Guanine nucleotide-binding protein G(i) subunit alpha-1 (Gnai1) in Mus musculus [B2RSH2]

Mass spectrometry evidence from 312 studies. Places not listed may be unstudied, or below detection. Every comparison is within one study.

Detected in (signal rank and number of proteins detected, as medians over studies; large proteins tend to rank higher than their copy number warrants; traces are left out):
• medial prefrontal cortex	#180 of 2400 (1 study)
• frontal cortex	#240 of 4200 (3 studies, 190 to 260)
• striatum	#420 of 4700 (9 studies, middle half 280 to 600)
• primary neurons	#440 of 5000 (2 studies, 430 to 460)
• gonadal white adipocytes	#550 of 7600 (1 study)
• hippocampal graft (Homo sapiens with Mus musculus)	#560 of 7600 (1 study)
• cerebral cortex	#440 of 4500 (15 studies, middle half 400 to 1100)
• hippocampal neurons	#650 of 8000 (1 study)
• brainstem	#540 of 5000 (2 studies, 530 to 550)
• corpus callosum	#560 of 5100 (2 studies, 430 to 690)
• hippocampus	#500 of 4100 (46 studies, middle half 330 to 850)
• nucleus pulposus	#520 of 4300 (1 study)
• nucleus accumbens	#350 of 1700 (4 studies, 220 to 430)
• brain	#560 of 4400 (43 studies, middle half 410 to 1000)
• dentate gyrus	#590 of 4700 (1 study)
• Th2 cells	#730 of 7100 (1 study)
• motor cortex	#400 of 2100 (1 study)
• cerebellum	#610 of 4500 (10 studies, middle half 430 to 820)
• subcutaneous adipose tissue	#720 of 6200 (2 studies, 520 to 920)
• adipose tissue	#800 of 6500 (1 study)
• olfactory bulb	#620 of 3600 (3 studies, 230 to 700)
• cortex	#590 of 3400 (4 studies, 410 to 790)
• hippocampal CA pyramidal cell layer	#670 of 3800 (1 study)
• visceral adipose tissue	#900 of 6300 (2 studies, 500 to 1300)
• ventral mesencephalon	#450 of 1500 (1 study)
• medial forebrain bundle	#460 of 1500 (1 study)
• aortic root	#590 of 2400 (1 study)
• colon (Mus musculus with Citrobacter rodentium)	#860 of 4700 (1 study)
• prefrontal cortex	#950 of 5600 (4 studies, 610 to 1700)
• caudate putamen	#490 of 1500 (1 study)
• epididymal white adipose tissue	#880 of 4600 (4 studies, 780 to 3100)
• cortical neurons	#910 of 4800 (8 studies, middle half 610 to 1100)
• cortical GFP-negative cells	#770 of 3200 (1 study)
• hypothalamus	#830 of 3600 (8 studies, middle half 590 to 1700)
• sciatic nerve	#800 of 3300 (3 studies, 680 to 1600)
• ventral tegmental area	#810 of 3200 (1 study)
• dentate gyrus granule cell layer	#900 of 3700 (1 study)
• thoracic aorta	#1300 of 7900 (1 study)
• thalamus	#1100 of 5200 (2 studies, 480 to 1600)
• Purkinje cells	#780 of 2600 (1 study)
• cultured hippocampal neurons	#1000 of 4400 (1 study)
• cortical neurons (Mus musculus with West Nile virus)	#1100 of 4800 (1 study)
• mesangial cells	#960 of 3500 (1 study)
• cortico-hippocampal neurons	#1000 of 3800 (1 study)
• spinal cord	#960 of 3300 (5 studies, 570 to 1100)
• kidney tubules	#1500 of 6100 (2 studies, 1500 to 1600)
• mast cells	#1600 of 6600 (1 study)
• pancreas	#1700 of 7000 (3 studies, 890 to 1700)
• kidney glomerulus	#1900 of 8800 (1 study)
• forebrain excitatory neurons	#1400 of 4700 (1 study)
• circle of Willis	#1300 of 4000 (1 study)
• aorta	#1600 of 4400 (3 studies, 1100 to 2500)
• late 2-cell embryo	#1700 of 5200 (2 studies, 1400 to 2000)
• forebrain	#1700 of 4700 (2 studies, 500 to 2800)
• cortical cultures (Mus musculus with Human alphaherpesvirus 1)	#1600 of 4100 (1 study)
• superior mesenteric artery	#1200 of 2400 (1 study)
• brown adipose tissue	#1700 of 4700 (5 studies, 1200 to 2400)
• cortical cultures	#1600 of 4200 (1 study)
• MII oocytes	#1800 of 5200 (2 studies, 1700 to 2000)
• late 1-cell embryo	#1900 of 5200 (2 studies, 1700 to 2000)
• astrocytes	#2100 of 6800 (2 studies, 1200 to 3000)
• spinal cord stem cell cultures	#2300 of 7700 (1 study)
• peripheral nerve	#1400 of 2900 (1 study)
• glomerulus	#1800 of 4100 (4 studies, 1400 to 4100)
• kidney	#2000 of 5200 (22 studies, middle half 1400 to 2700)
• stomach	#2600 of 8000 (2 studies, 2000 to 3100)
• hippocampal slice culture	#1200 of 1800 (1 study)
• peritoneal mast cells	#2100 of 4700 (1 study)
• glomerular endothelial cells	#2000 of 4000 (1 study)
• mixed forebrain culture	#1900 of 3300 (1 study)
• subcutaneous white adipose tissue	#2600 of 5900 (2 studies, 920 to 4200)
• retina	#2500 of 5400 (6 studies, 910 to 3600)
• lung	#2800 of 6300 (11 studies, middle half 2200 to 3300)
• pancreatic islets	#3300 of 8400 (3 studies, 2700 to 4100)
• cardiac outflow tract	#2800 of 6200 (1 study)
• glomeruli	#3900 of 9700 (1 study)
• brain endothelial cells	#2800 of 4900 (2 studies, 2400 to 3300)
• podocytes	#3600 of 7400 (1 study)
• neural retina	#3300 of 6200 (2 studies, 2700 to 3900)
• gonadal adipose tissue	#3400 of 6400 (1 study)
• microglia	#3500 of 6300 (5 studies, 71 to 4100)
• sperm	#2900 of 4200 (1 study)
• jejunum	#4200 of 7600 (2 studies, 3700 to 4600)
• colon	#4700 of 9400 (2 studies, 4200 to 5200)
• blood progenitor cells	#4500 of 8300 (1 study)
• neural stem cells	#4000 of 6500 (2 studies, 2700 to 5300)
• testis	#4600 of 8400 (3 studies, 3800 to 4800)
• embryonic fibroblasts	#4200 of 6700 (5 studies, 2800 to 5700)
• posterior presomitic mesoderm	#4400 of 7400 (1 study)
• lung tumor	#3900 of 5500 (1 study)
• intestine	#4700 of 8000 (1 study)
• anterior presomitic mesoderm	#4600 of 7500 (1 study)
• distal colon	#4200 of 6000 (1 study)
• ovary	#4800 of 7900 (1 study)
• lung fibroblasts	#4600 of 7100 (1 study)
• somites	#4700 of 7500 (1 study)

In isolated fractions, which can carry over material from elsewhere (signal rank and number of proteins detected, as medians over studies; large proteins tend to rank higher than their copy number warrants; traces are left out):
• brain, synaptosomes	#56 of 1800 (1 study)
• brain, membranes	#91 of 3900 (3 studies, 68 to 410)
• striatum, extracellular vesicles	#43 of 790 (1 study)
• brain, extracellular vesicles	#91 of 1700 (4 studies, 60 to 120)
• cultured cancer cell lines, extracellular vesicles	#93 of 1400 (1 study)
• brain and spinal cord, myelin	#190 of 4400 (1 study)
• adipocytes, extracellular vesicles	#140 of 1800 (1 study)
• brain, synaptoneurosomes	#230 of 4300 (1 study)
• prefrontal cortex, synaptic membranes	#190 of 3100 (1 study)
• hippocampus, synaptic membranes	#200 of 2900 (1 study)
• hippocampus, FACS-sorted mossy fiber synaptosomes	#190 of 2400 (1 study)
• cortical neuron neurites, neurites	#290 of 4500 (1 study)
• sciatic nerve, myelin	#140 of 1000 (1 study)
• brain, myelin	#120 of 640 (5 studies, 95 to 150)
• striatum synaptosomes, synaptosomes	#240 of 2500 (1 study)
• hippocampus, synaptosomes	#300 of 3900 (6 studies, 140 to 880)
• striatum, synaptic membranes	#250 of 2700 (2 studies, 180 to 330)
• gonadal white adipocytes, culture medium	#440 of 6900 (1 study)
• striatum, synaptosomes	#480 of 7800 (1 study)
• forebrain, integral membranes	#260 of 1900 (1 study)
• cerebellum, synaptic membranes	#350 of 3000 (1 study)
• cerebral cortex, synaptosomes	#550 of 6400 (2 studies, 260 to 840)
• cortical neuron soma, soma	#530 of 5800 (1 study)
• cerebral cortex, cytosol	#660 of 8200 (1 study)
• frontal cortex, synaptosomes	#420 of 3100 (1 study)
• synaptosomes	#380 of 2300 (2 studies)
• brain, mitochondria	#420 of 2400 (3 studies, 380 to 760)
• inferior colliculus, synaptosome-enriched P2 fraction	#610 of 4700 (1 study)
• hippocampus, cytosol	#820 of 7800 (1 study)
• hippocampus, P2 membrane fraction	#560 of 2900 (1 study)
• retina, membranes	#680 of 4200 (1 study)
• spinal cord, insoluble fraction	#1000 of 3800 (1 study)
• cerebral cortex, synaptoneurosomes	#1300 of 5500 (2 studies, 430 to 2100)
• mesothelial cells, membranes	#1400 of 6000 (1 study)
• brain microvessels, microvascular fragments	#2200 of 9100 (1 study)

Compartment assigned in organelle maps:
• plasma membrane	cortical neurons, primary neurons, E14TG2a cells

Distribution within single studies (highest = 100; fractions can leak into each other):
• mesangial cells 100, glomerular endothelial cells 28, podocytes 7
• skeletal muscle 100, telencephalon 93, cerebellum 87, lung 49, down to liver 29
• brain 100, kidney 41, liver 20
• kidney 100, lung 64
• brain 100, kidney 28, liver 18

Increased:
• 4 weeks vs 1 week of age, in brain of C57BL/6J mice: 2.4× (n=9)
• high-fat diet-induced obesity vs chow-fed control, in inguinal white adipose tissue of adult male C57BL/6J mice: 1.6× (n=5)
• 4 weeks vs 1 week of age, in kidney of C57BL/6J mice: 1.7× (n=10)
• IgE and IL-33 vs untreated, in cultured primary mouse mast cells: 1.6× (n=4)
• E15.5 vs E14, in neocortex lysate of CD-1 mice: 3.9× (n=3)
• P0 vs E17, in neocortex lysate of CD-1 mice: 2.4× (n=3)
• E17 vs E15.5, in polysome fraction from neocortex of CD-1 mice: 1.8× (n=3)
• valinomycin with oleic acid vs valinomycin alone, in mouse NIH-3T3 fibroblasts: quantified only in Valinomycin + oleic acid (n=3)
• postnatal day 5 vs day 2, in oocytes isolated from mouse ovaries: 3.4× (n=6)

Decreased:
• high-fat diet vs normal chow diet, in aorta arch of adult male Ldlr-/- mice: 1.6× (n=5)
• LmnaG609G/G609G progeria (Mmp13+/+) vs wild type, in aortic arch of 10-week-old mice (formalin-fixed, paraffin-embedded): 1.5× (n=5)
• GATA-2 -77 enhancer mutant vs wild type, in FACS-sorted blood progenitor cells from mice: 10× (n=3)
• germline Ucp1 knockout vs wild type, in brown adipose tissue of adult mice: 1.6× (n=8)
• medium from Atg7 knockout adipocytes vs medium from wild type adipocytes, both on high-fat diet, in medium conditioned for 24 h by gonadal white adipose tissue adipocytes from high-fat-diet-fed mice: 5.2× (n=4)
• Foxn1 overexpression vs GFP control, both in normoxia, in cultured mouse keratinocytes co-cultured with dermal fibroblasts: 1.8×
• unilateral ureteral obstruction vs sham operation, in kidney of adult mice: 10× (n=5)
• high-fat diet vs normal chow diet, in liver of mice: 1.8× (n=8)
• IL-4 vs untreated, in cultured primary mouse mast cells: 3.6× (n=4)
• IgE and IL-4 vs untreated, in cultured primary mouse mast cells: 4.3× (n=4)
• IL-4 and IL-33 vs untreated, in cultured primary mouse mast cells: 2× (n=4)
• IgE, IL-4 and IL-33 vs untreated, in cultured primary mouse mast cells: 2× (n=4)
• APP NL-G-F knock-in vs wild type, 12 months old, in CD11b-positive microglia isolated from cerebrum of mice: 1.6× (n=3)
• ERK inhibitor (24 h) vs DMSO, in primary myoblasts isolated from mouse gastrocnemius muscle and expanded in culture: quantified only in DMSO control (n=3)
• early pachytene vs zygotene spermatocytes, in sorted male germ cells from mouse testis: 1.9× (n=3)
• high-fat diet vs control diet, in visceral white adipose tissue of adult male C57BL/6 mice: 1.9× (n=6)
• high-fat diet in low responders vs control diet, in visceral white adipose tissue of adult male C57BL/6 mice: 1.7× (n=6)

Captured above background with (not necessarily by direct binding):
• astrocyte TurboID endfoot pull-down vs tdTomato control pull-down, both PBS-injected, in streptavidin pull-downs of biotinylated proteins from isolated cortical blood vessels of adult mice with astrocyte-specific AAV expression: 2.2× (n=3)
• astrocyte TurboID endfoot pull-down vs tdTomato control pull-down, both LPS-injected, in streptavidin pull-downs of biotinylated proteins from isolated cortical blood vessels of adult mice with astrocyte-specific AAV expression: 2.9× (n=3)
• B2 SINE 5' fragment RNA pull-down vs biotin-only pull-down, in sciatic nerve axoplasm of mice, pulled down with biotinylated RNA: 2.7× (n=3)
• B2 SINE 3' fragment RNA pull-down vs biotin-only pull-down, in sciatic nerve axoplasm of mice, pulled down with biotinylated RNA: 2.3× (n=3)

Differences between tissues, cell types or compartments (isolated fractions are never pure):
• isolated brain endothelial cells vs full brain tissue, in Mus musculus: 21× lower (n=4)
• cerebellum vs hippocampus, males, in Mus musculus synaptic membranes: 1.6× lower (n=4)
• cerebellum vs frontal cortex, in Mus musculus: 1.8× lower (n=8)
• GFP-positive interneurons vs GFP-negative cells, both from sham mice, in Mus musculus: 2.9× lower (n=6)
• heart vs skeletal muscle, in Mus musculus: 1.7× lower (n=4)
• kidney vs brain, in Mus musculus: 2.5× lower (n=2)
• kidney vs brain, in Mus musculus: 3.6× lower (n=2)
• kidney vs liver, ZT10, in Mus musculus nuclear extract: quantified only in Kidney ZT10 (n=3)
• liver vs brain, in Mus musculus: 5.1× lower (n=2)
• liver vs brain, in Mus musculus: 5.6× lower (n=2)
• lung vs kidney, in Mus musculus: 1.8× lower (n=3)
• mesangial cells vs endothelial cells, in Mus musculus: 3.6× higher (n=5)
• sorted mast cells vs total peritoneal exudate cells, in Mus musculus: 27× higher (n=6)
• podocytes vs endothelial cells, in Mus musculus: 3.8× lower (n=5)